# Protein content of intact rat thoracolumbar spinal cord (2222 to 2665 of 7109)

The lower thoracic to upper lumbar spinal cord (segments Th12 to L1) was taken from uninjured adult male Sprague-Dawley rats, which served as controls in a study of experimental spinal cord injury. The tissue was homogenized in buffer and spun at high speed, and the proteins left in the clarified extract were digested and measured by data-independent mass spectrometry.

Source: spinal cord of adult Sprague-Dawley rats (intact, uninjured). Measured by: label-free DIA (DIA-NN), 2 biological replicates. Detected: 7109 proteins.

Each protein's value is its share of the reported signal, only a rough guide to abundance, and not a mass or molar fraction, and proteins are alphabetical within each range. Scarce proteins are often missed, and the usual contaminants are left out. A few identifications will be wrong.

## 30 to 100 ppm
P-type phospholipid transporter (Abcb1a)
Iron-sulfur clusters transporter ABCB7, mitochondrial (Abcb7)
ATP-binding cassette sub-family D member 1 (Abcd1)
Costars family protein ABRACL (Abracl)
Abraxas 2, BRISC complex subunit (Abraxas2)
Medium-chain specific acyl-CoA dehydrogenase, mitochondrial (Acadm)
Apoptotic chromatin condensation inducer in the nucleus (Acin1)
Acyl-coenzyme A oxidase (Acox3)
Long-chain-fatty-acid--CoA ligase 4 (Acsl4)
Actin-related protein 10 (Actr10)
Actin related protein 3B (Actr3b)
Pituitary adenylate cyclase-activating polypeptide type I receptor (Adcyap1r1)
Actin filament-associated protein 1 (Afap1)
AFG3 like matrix AAA peptidase subunit 2 (Afg3l2)
Angiotensinogen (Agt)
Jouberin (Ahi1)
Axin interactor, dorsalization-associated protein (Aida)
Aminoacyl tRNA synthetase complex-interacting multifunctional protein 1 (Aimp1)
Delta-aminolevulinic acid dehydratase (Alad)
Aldehyde dehydrogenase family 3 member A2 (Aldh3a2)
Mannosyltransferase (Alg9)
AMP deaminase (Ampd3)
Anaphase-promoting complex subunit 1 (Anapc1)
Apolipoprotein A-I (Apoa1)
ADP-ribosylation factor 6 (Arf6)
ADP-ribosylation factor GTPase-activating protein 2 (Arfgap2)
Rho GTPase-activating protein 12 (Arhgap12)
Rho GTPase-activating protein 32 (Arhgap32)
Armadillo repeat-containing protein 6 (Armc6)
Damage-control phosphatase ARMT1 (Armt1)
Arylsulfatase B (Arsb)
Arsenite methyltransferase (As3mt)
Acid ceramidase (Asah1)
Acetylserotonin O-methyltransferase-like (Asmtl)
Asparagine synthetase [glutamine-hydrolyzing] (Asns)
Autophagy-related protein 16-1 (Atg16l1)
Calcium-transporting ATPase (Atp2b1)
V-type proton ATPase 16 kDa proteolipid subunit c (Atp6v0c)
V-type proton ATPase subunit G (Atp6v1g1)
Attractin (Atrn)
BRISC and BRCA1-A complex member 1 (Babam1)
BAG family molecular chaperone regulator 5 (Bag5)
BAR/IMD domain-containing adapter protein 2 (Baiap2)
B-cell receptor-associated protein (Bcap29)
D-beta-hydroxybutyrate dehydrogenase, mitochondrial (Bdh1)
Vesicle transport protein SEC20 (Bnip1)
BCL2 interacting protein 3 (Bnip3)
eIF5-mimic protein 1 (Bzw2)
C2 domain-containing protein 5 (C2cd5)
Complement C8 alpha chain (C8a)
Similar to human chromosome 2 open reading frame 69 (C9h2orf69)
calcium/calmodulin-dependent protein kinase (Camk2b)
Calpain-7 (Capn7)
Caprin-1 (Caprin1)
Caprin-2 (Caprin2)
Capping protein regulator and myosin 1 linker 2 (Carmil2)
Cysteine--tRNA ligase, cytoplasmic (Cars1)
Coiled-coil domain containing 124 (Ccdc124)
Coiled-coil domain containing 9 (Ccdc9)
T-complex protein 1 subunit eta (Cct7)
CD151 antigen (Cd151)
ADP-ribosyl cyclase/cyclic ADP-ribose hydrolase 1 (Cd38)
Leukocyte surface antigen CD47 (Cd47)
Hsp90 co-chaperone Cdc37-like 1 (Cdc37l1)
Cyclin-dependent kinase 16 (Cdk16)
Cilia- and flagella-associated protein 36 (Cfap36)
Cilia- and flagella-associated protein 418 (Cfap418)
CGG triplet repeat binding protein 1 (Cggbp1)
Chromodomain-helicase-DNA-binding protein 4 (Chd4)
Choline/ethanolamine kinase (Chkb)
Chloride channel CLIC-like protein 1 (Clcc1)
H(+)/Cl(-) exchange transporter 5 (Clcn5)
C-type lectin domain family 2 member L (Clec2l)
Clathrin interactor 1 (Clint1)
CLPTM1 regulator of GABA type A receptor forward trafficking (Clptm1)
Calsyntenin-1 (Clstn1)
Clusterin (Clu)
CB1 cannabinoid receptor-interacting protein 1 (Cnrip1)
Contactin-associated protein 1 (Cntnap1)
Collagen alpha-1(IX) chain (Col9a1)
Collectin-12 (Colec12)
Catechol O-methyltransferase (Comt)
COP9 signalosome complex subunit 3 (Cops3)
Coenzyme Q-binding protein COQ10 homolog B, mitochondrial (Coq10a)
Atypical kinase COQ8A, mitochondrial (Coq8a)
Ubiquinone biosynthesis protein COQ9, mitochondrial (Coq9)
Coronin-1A (Coro1a)
Coronin (Coro2b)
Coronin-6 (Coro6)
Cytochrome c oxidase assembly homolog COX15 (Cox15)
Cytochrome c oxidase assembly protein COX19 (Cox19)
Cleavage and polyadenylation specificity factor subunit 2 (Cpsf2)
Cleavage and polyadenylation specificity factor subunit 3 (Cpsf3)
Cartilage associated protein (Crtap)
Cysteine sulfinic acid decarboxylase (Csad)
CUB and Sushi multiple domains 2 (Csmd2)
non-specific serine/threonine protein kinase (Csnk1e)
Casein kinase II subunit beta (Csnk2b)
Catenin delta 2 (Ctnnd2)
Cathepsin Z (Ctsz)
Cullin 1 (Cul1)
Cullin-4A (Cul4a)
Disheveled-associated activator of morphogenesis 1 (Daam1)
Dysbindin domain containing 2 (Dbndd2)
DNA damage-binding protein 1 (Ddb1)
ATP-dependent RNA helicase DDX1 (Ddx1)
RNA helicase (Ddx19a)
2,4-dienoyl-CoA reductase [(3E)-enoyl-CoA-producing], mitochondrial (Decr1)
GATOR1 complex protein DEPDC5 (Depdc5)
Dehydrogenase/reductase SDR family member 1 (Dhrs1)
Dehydrogenase/reductase SDR family member 11 (Dhrs11)
DIS3-like exonuclease 2 (Dis3l2)
Disks large homolog 3 (Dlg3)
DnaJ (Hsp40) homolog, subfamily A, member 4 (Dnaja4)
DnaJ heat shock protein family (Hsp40) member C13 (Dnajc13)
Dedicator of cyto-kinesis 3 (Dock3)
Protein dpy-30 homolog (Dpy30)
Dual specificity protein phosphatase 15 (Dusp15)
Dual specificity protein phosphatase (Dusp3)
Ethylmalonyl-CoA decarboxylase (Echdc1)
Enoyl-CoA delta isomerase 1, mitochondrial (Eci1)
Endothelin receptor type B (Ednrb)
Eukaryotic translation elongation factor 1 epsilon-1 (Eef1e1)
Translation initiation factor eIF2B subunit gamma (Eif2b3)
Eukaryotic translation initiation factor 2 subunit 2 (Eif2s2)
Eukaryotic translation initiation factor 3 subunit B (Eif3b)
Eukaryotic translation initiation factor 3 subunit C (Eif3c)
Eukaryotic translation initiation factor 4E (Eif4e)
Eukaryotic translation initiation factor 5 (Eif5)
ELMO domain containing 1 (Elmod1)
Glutamyl aminopeptidase (Enpep)
Autotaxin (Enpp2)
Ectonucleotide pyrophosphatase/phosphodiesterase family member 5 (Enpp5)
Glycerophosphocholine cholinephosphodiesterase ENPP6 (Enpp6)
Ig-like domain-containing protein (ENSRNOG00000065040)
Ectonucleoside triphosphate diphosphohydrolase 5 (Entpd5)
Bifunctional glutamate/proline--tRNA ligase (Eprs1)
Endoplasmic reticulum aminopeptidase 1 (Erap1)
Exocyst complex component 3 (Exoc3)
Exocyst complex component 5 (Exoc5)
Coagulation factor X (F10)
Coagulation factor XIII A chain (F13a1)
FAS-associated factor 2 (Faf2)
Oxaloacetate tautomerase Fahd2a, mitochondrial (Fahd2a)
Family with sequence similarity 131, member B (Fam131b)
Protein FAM162A (Fam162a)
Fibulin-1 (Fbln1)
IgG receptor FcRn large subunit p51 (Fcgrt)
Fibroblast growth factor 12 (Fgf12)
FGF1 intracellular binding protein (Fibp)
FIG4 phosphoinositide 5-phosphatase (Fig4)
Protein flightless-1 homolog (Flii)
Flavin-containing monooxygenase 3 (Fmo3)
protein-ribulosamine 3-kinase (Fn3k)
Formin-binding protein 1 (Fnbp1)
Focadhesin (Focad)
RNA-binding protein FXR1 (Fxr1)
Galactocerebrosidase (Galc)
Galactokinase (Galk1)
Gigaxonin (Gan)
Neuromodulin (Gap43)
Trifunctional purine biosynthetic protein adenosine-3 (Gart)
Growth arrest-specific 2 like 1 (Gas2l1)
Glutamyl-tRNA(Gln) amidotransferase subunit B, mitochondrial (Gatb)
GRIP and coiled-coil domain-containing protein 2 (Gcc2)
ATPase Get3 (Get3)
GIPC PDZ domain containing family, member 1 (Gipc1)
Gap junction beta-1 protein (Gjb1)
Glutaminase liver isoform, mitochondrial (Gls2)
GMP synthase [glutamine-hydrolyzing] (Gmps)
Dihydroxyacetone phosphate acyltransferase (Gnpat)
Neuronal membrane glycoprotein M6-a (Gpm6a)
GRAM domain-containing protein 4 (Gramd4)
Growth factor receptor-bound protein 14 (Grb14)
Growth factor receptor-bound protein 2 (Grb2)
Metabotropic glutamate receptor 1 (Grm1)
Glycogen synthase kinase-3 alpha (Gsk3a)
Glutathione reductase (Gsr)
Glutathione S-transferase kappa 1 (Gstk1)
Glutathione S-transferase theta-2 (Gstt2)
PTB domain-containing engulfment adapter protein 1 (Gulp1)
HECT-type E3 ubiquitin transferase (Herc1)
Hedgehog acyltransferase-like (Hhatl)
Holocarboxylase synthetase (Hlcs)
Hydroxymethylglutaryl-CoA synthase, mitochondrial (Hmgcs2)
Heterogeneous nuclear ribonucleoprotein A/B (Hnrnpab)
Heterogeneous nuclear ribonucleoprotein H (Hnrnph1)
Heterogeneous nuclear ribonucleoprotein L-like (Hnrnpll)
Heterogeneous nuclear ribonucleoprotein M (Hnrnpm)
Estradiol 17-beta-dehydrogenase 11 (Hsd17b11)
Hypoxia up-regulated protein 1 (Hyou1)
Huntingtin interacting protein K (Hypk)
Isoleucine--tRNA ligase, cytoplasmic (Iars1)
Interleukin-6 receptor subunit beta (Il6st)
Type II inositol 1,4,5-trisphosphate 5-phosphatase (Inpp5b)
Inositol polyphosphate 5-phosphatase K (Inpp5k)
Phosphatidylinositol 3,4,5-trisphosphate 5-phosphatase 2 (Inppl1)
IQ motif and Sec7 domain ArfGEF 1 (Iqsec1)
Isochorismatase domain-containing protein 1 (Isoc1)
Integrin beta (Itgb8)
Inter-alpha-trypsin inhibitor heavy chain 5 (Itih5)
Integral membrane protein 2C (Itm2c)
Inosine triphosphate pyrophosphatase (Itpa)
Janus kinase and microtubule interacting protein 3 (Jakmip3)
Junctional adhesion molecule B (Jam2)
Kelch repeat and BTB domain containing 11 (Kbtbd11)
Potassium voltage-gated channel subfamily A member 1 (Kcna1)
Kv channel-interacting protein 4 (Kcnip4)
Calcium-activated potassium channel subunit alpha-1 (Kcnma1)
Kinesin family member 1C (Kif1c)
Kinesin-like protein (Kif3b)
Lysosome-associated membrane glycoprotein 1 (Lamp1)
LanC-like protein 2 (Lancl2)
LIM and SH3 domain protein 1 (Lasp1)
Lectin, mannose-binding 2 (Lman2)
non-specific serine/threonine protein kinase (Lmtk2)
Elongin-B (LOC134486083)
Leucine-rich repeat-containing protein 57 (Lrrc57)
Leucine-rich repeat-containing protein 59 (Lrrc59)
Leucine-rich repeat transmembrane neuronal protein 4 (Lrrtm4)
LUC7-like 2 pre-mRNA splicing factor (Luc7l2)
Acyl-protein thioesterase 1 (Lypla1)
Complex III assembly factor LYRM7 (Lyrm7)
Melanoma-associated antigen D1 (Maged1)
Membrane-associated guanylate kinase, WW and PDZ domain-containing protein 1 (Magi1)
Microtubule-associated protein 1S (Map1s)
Dual specificity mitogen-activated protein kinase kinase 4 (Map2k4)
Mitogen-activated protein kinase 12 (Mapk12)
Microtubule-associated protein RP/EB family member 2 (Mapre2)
Serine/threonine-protein kinase MARK1 (Mark1)
Mesoderm-specific transcript homolog protein (Mest)
Methyltransferase-like 26 (Mettl26)
Matrix Gla protein (Mgp)
Glutathione S-transferase 3, mitochondrial (Mgst3)
Transport and Golgi organization protein 1 homolog (Mia3)
E3 ubiquitin-protein ligase MIB1 (Mib1)
F-actin monooxygenase (Mical3)
Ubiquitin carboxyl-terminal hydrolase (Mindy2)
Corrinoid adenosyltransferase MMAB (Mmab)
Methylmalonyl-CoA mutase, mitochondrial (Mmut)
Multiple PDZ domain protein (Mpdz)
Mitochondrial rRNA methyltransferase 3 (Mrm3)
Large ribosomal subunit protein uL4m (Mrpl4)
Mitochondrial ribosomal protein S34 (Mrps34)
Metallothionein-3 (Mt3)
Metaxin-2 (Mtx2)
Mevalonate kinase (Mvk)
Myosin light polypeptide 6 (Myl6)
Myosin IF (Myo1f)
Nascent polypeptide associated complex subunit alpha (Naca)
NAD kinase 2, mitochondrial (Nadk2)
ATP-dependent (S)-NAD(P)H-hydrate dehydratase (Naxd)
NBAS subunit of NRZ tethering complex (Nbas)
Nucleolin (Ncl)
NADH dehydrogenase (ubiquinone) complex I, assembly factor 6 (Ndufaf6)
NADH dehydrogenase [ubiquinone] 1 beta subcomplex subunit 6 (Ndufb6)
Lasp-2 (Nebl)
N-terminal EF-hand calcium-binding protein 2 (Necab2)
NFU1 iron-sulfur cluster scaffold homolog, mitochondrial (Nfu1)
Nischarin (Nisch)
NFKB inhibitor interacting Ras-like 1 (Nkiras1)
Nicotinamide/nicotinic acid mononucleotide adenylyltransferase 3 (Nmnat3)
Nicotinamide N-methyltransferase (Nnmt)
NPR2-like, GATOR1 complex subunit (Nprl2)
Neuronal cell adhesion molecule (Nrcam)
Neurexin-2 (Nrxn2)
5', 3'-nucleotidase, cytosolic (Nt5c)
Neurotrimin (Ntm)
U8 snoRNA-decapping enzyme (Nudt16)
8-oxo-dGDP phosphatase NUDT18 (Nudt18)
Nuclear mitotic apparatus protein 1 (Numa1)
Prolyl 3-hydroxylase OGFOD1 (Ogfod1)
Small ribosomal subunit protein uS11 (Oscp1)
tRNA N6-adenosine threonylcarbamoyltransferase, mitochondrial (Osgepl1)
Phosphofurin acidic cluster sorting protein 1 (Pacs1)
Paralemmin-1 (Palm)
Poly [ADP-ribose] polymerase (Parp3)
Probable proline--tRNA ligase, mitochondrial (Pars2)
Polysaccharide biosynthesis domain containing 1 (Pbdc1)
Pre-B-cell leukemia transcription factor-interacting protein 1 (Pbxip1)
28 kDa heat- and acid-stable phosphoprotein (Pdap1)
Programmed cell death protein 4 (Pdcd4)
PDZ and LIM domain protein 1 (Pdlim1)
ATP-dependent 6-phosphofructokinase, liver type (Pfkl)
Phosphoglucomutase 2-like 1 (Pgm2l1)
Phosphoacetylglucosamine mutase (Pgm3)
Phosphatidylinositol 4-kinase type 2-alpha (Pi4k2a)
Phosphatidylinositol-binding clathrin assembly protein (Picalm)
Membrane-associated phosphatidylinositol transfer protein 1 (Pitpnm1)
Serine/threonine-protein kinase N1 (Pkn1)
Pleckstrin homology domain containing B1 (Plekhb1)
Plexin-A2 (Plxna2)
Xaa-Arg dipeptidase (Pm20d2)
Mitochondrial-processing peptidase subunit alpha (Pmpca)
lysophospholipase (Pnpla6)
PTPRF interacting protein alpha 2 (Ppfia2)
Peptidyl-prolyl cis-trans isomerase (Ppih)
Peptidyl-prolyl cis-trans isomerase (Ppil1)
Inositol hexakisphosphate and diphosphoinositol-pentakisphosphate kinase (Ppip5k2)
Protein phosphatase 1F (Ppm1f)
Protein phosphatase methylesterase 1 (Ppme1)
Protein phosphatase 1 regulatory subunit 21 (Ppp1r21)
Protein phosphatase 6, regulatory subunit 3 (Ppp6r3)
5'-AMP-activated protein kinase subunit beta-2 (Prkab2)
cAMP-dependent protein kinase catalytic subunit alpha (Prkaca)
5'-AMP-activated protein kinase subunit gamma-1 (Prkag1)
Protein kinase C alpha type (Prkca)
Protein arginine N-methyltransferase 5 (Prmt5)
Pre-mRNA-processing factor 6 (Prpf6)
Pleckstrin and Sec7 domain containing 3 (Psd3)
Proteasome subunit beta (Psmb5)
Proteasome subunit beta type-6 (Psmb6)
Proteasome subunit beta type-9 (Psmb9)
26S proteasome regulatory subunit 4 (Psmc1)
26S proteasome non-ATPase regulatory subunit 6 (Psmd6)
26S proteasome non-ATPase regulatory subunit 9 (Psmd9)
Proteasome activator complex subunit 1 (Psme1)
Prothymosin alpha (Ptma)
peptidyl-tRNA hydrolase (Ptrhd1)
Purine rich element binding protein B (Purb)
Uncharacterized protein C6orf136 homolog (Q6MG12)
Ras-related protein Rab-27B (Rab27b)
small monomeric GTPase (Rab5c)
Ras-related protein Rab-6B (Rab6b)
Ral GTPase-activating protein subunit beta (Ralgapb)
RAN binding protein 10 (Ranbp10)
Ran-binding protein 6 (Ranbp6)
Ras-related protein Rap-2 (Rap2c)
Ras GTPase-activating protein 2 (Rasa2)
RanBP-type and C3HC4-type zinc finger-containing protein 1 (Rbck1)
RNA-binding protein 39 (Rbm39)
Radixin (Rdx)
Receptor expression-enhancing protein (Reep3)
RAB11-binding protein RELCH (Relch)
Ras homolog gene family member T1 (Rhot1)
RILP-like protein 1 (Rilpl1)
Required for meiotic nuclear division 1 homolog (Rmnd1)
E3 ubiquitin-protein ligase RNF13 (Rnf13)
Ring finger protein 214 (Rnf214)
Large ribosomal subunit protein eL19 (Rpl19)
Large ribosomal subunit protein eL22 (Rpl22-ps2)
Dolichyl-diphosphooligosaccharide--protein glycosyltransferase subunit 1 (Rpn1)
Regulation of nuclear pre-mRNA domain-containing protein (Rprd1b)
Small ribosomal subunit protein uS15 (Rps13)
Small ribosomal subunit protein eS6 (Rps6)
Ribosomal protein S6 kinase alpha-1 (Rps6ka1)
Small ribosomal subunit protein uS4 (Rps9)
RNA transcription, translation and transport factor protein (Rtraf)
RUN domain-containing protein 3A (Rundc3a)
Secretory carrier-associated membrane protein 1 (Scamp1)
Sec1 family domain-containing protein 1 (Scfd1)
Sodium channel protein type 2 subunit alpha (Scn2a)
N-terminal kinase-like protein (Scyl1)
Vesicle-trafficking protein SEC22b (Sec22b)
Translocation protein SEC63 homolog (Sec63)
Semaphorin-4D (Sema4d)
SERPINE1 mRNA-binding protein 1 (Serbp1)
Splicing factor 3a, subunit 3 (Sf3a3)
Splicing factor 3B subunit 1 (Sf3b1)
Splicing factor proline and glutamine rich (Sfpq)
Swi5-dependent recombination DNA repair protein 1 homolog (Sfr1)
Small G protein signaling modulator 1 (Sgsm1)
SH2B adapter protein 2 (Sh2b2)
Endophilin-B1 (Sh3glb1)
Shiftless antiviral inhibitor of ribosomal frameshifting (Shfl)
Serine hydroxymethyltransferase (Shmt2)
Shroom family member 2 (Shroom2)
Superkiller complex protein 3 (Skic3)
Urea transporter (Slc14a1)
Vesicular glutamate transporter 2 (Slc17a6)
Mitochondrial nicotinamide adenine dinucleotide transporter SLC25A51 (Slc25a51)
Proton-coupled zinc antiporter SLC30A9, mitochondrial (Slc30a9)
Acetyl-coenzyme A transporter 1 (Slc33a1)
Sodium-coupled neutral amino acid transporter 3 (Slc38a3)
Sodium-dependent proline transporter (Slc6a7)
Small ArfGAP 1 (Smap1)
Cyclic GMP-AMP phosphodiesterase SMPDL3A (Smpdl3a)
Synaptosomal-associated protein 47 (Snap47)
Vacuolar-sorting protein SNF8 (Snf8)
Syntaphilin (Snph)
Sorting nexin-17 (Snx17)
Sperm-associated antigen 7 (Spag7)
SPARC (Sparc)
Sperm antigen with calponin homology and coiled-coil domains 1 (Specc1)
Sepiapterin reductase (Spr)
SPRY domain-containing protein 4 (Spryd4)
SLIT-ROBO Rho GTPase-activating protein 1 (Srgap1)
SLIT-ROBO Rho GTPase activating protein 3 (Srgap3)
Signal recognition particle subunit SRP68 (Srp68)
SRP receptor subunit alpha (Srpra)
Serrate RNA effector molecule homolog (Srrt)
Lupus La protein homolog (Ssb)
non-specific serine/threonine protein kinase (Stk38)
Striatin (Strn)
Syntaxin-16 (Stx16)
Syntaxin-1A (Stx1a)
Activated RNA polymerase II transcriptional coactivator p15 (Sub1)
Succinate--CoA ligase (Suclg2)
ATP-dependent RNA helicase SUPV3L1, mitochondrial (Supv3l1)
Synaptic vesicle glycoprotein 2B (Sv2b)
Serine/threonine-protein kinase TAO1 (Taok1)
Serine/threonine-protein kinase TAO2 (Taok2)
TBC1 domain family member 23 (Tbc1d23)
Transcription elongation factor A like 3 (Tceal6)
Transcription factor A, mitochondrial (Tfam)
Trafficking from ER to golgi regulator (Tfg)
Probable tRNA(His) guanylyltransferase (Thg1l)
Thrombospondin type-1 domain-containing protein 7A (Thsd7a)
Fructose-2,6-bisphosphatase TIGAR (Tigar)
Transmembrane protein 106B (Tmem106b)
Transmembrane protein 63B (Tmem63b)
Trimethyllysine dioxygenase, mitochondrial (Tmlhe)
Transportin-1 (Tnpo1)
Target of myb1 membrane trafficking protein (Tom1)
DNA topoisomerase 1 (Top1)
Tumor protein D52 (Tpd52)
Trafficking protein particle complex subunit 1 (Trappc1)
Trafficking protein particle complex subunit 6A (Trappc6a)
Thyroid hormone receptor interactor 11 (Trip11)
TSC22 domain family protein 4 (Tsc22d4)
Tubulin tyrosine ligase like 12 (Ttll12)
Titin (Ttn)
Twinfilin-1 (Twf1)
Thioredoxin reductase 1, cytoplasmic (Txnrd1)
Splicing factor U2AF subunit (U2af2)
Ubiquitin-conjugating enzyme E2 Z (Ube2z)
Ubiquitin carboxyl-terminal hydrolase 15 (Usp15)
Ubiquitin carboxyl-terminal hydrolase 39 (Usp39)
Ubiquitin carboxyl-terminal hydrolase 8 (Usp8)
Valine--tRNA ligase, mitochondrial (Vars2)
Versican core protein (Vcan)
Vacuolar protein sorting 13 homolog A (Vps13a)
Vacuolar protein sorting-associated protein 52 homolog (Vps52)
Vacuolar protein sorting-associated protein VTA1 homolog (Vta1)
von Willebrand factor A domain-containing protein 5A (Vwa5a)
WD repeat and FYVE domain-containing protein 3 (Wdfy3)
WD repeat-containing protein 37 (Wdr37)
WD repeat-containing protein 48 (Wdr48)
WD repeat-containing protein 7 (Wdr7)
WD repeat-containing protein 81 (Wdr81)
Wolframin (Wfs1)
Zinc finger C2HC domain-containing protein 1A (Zc2hc1a)
Zinc finger protein 512 (Zfp512)
Zyxin (Zyx)